## Tb927.10.540, ATP-dependent RNA helicase SUB2, putative, Trypanosoma brucei

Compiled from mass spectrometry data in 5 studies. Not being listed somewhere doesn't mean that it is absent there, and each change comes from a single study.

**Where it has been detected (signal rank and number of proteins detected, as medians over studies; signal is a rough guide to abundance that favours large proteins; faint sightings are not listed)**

cultured cells | no. 190 of 3600 (3 studies, 110 to 230)
bloodstream form | no. 280 of 3900 (1 study)

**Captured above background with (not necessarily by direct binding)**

anti-GFP pull-downs from cryomilled Trypanosoma brucei cells | TbVPS23 pull-down vs untagged control pull-down | 2.8x (n=2)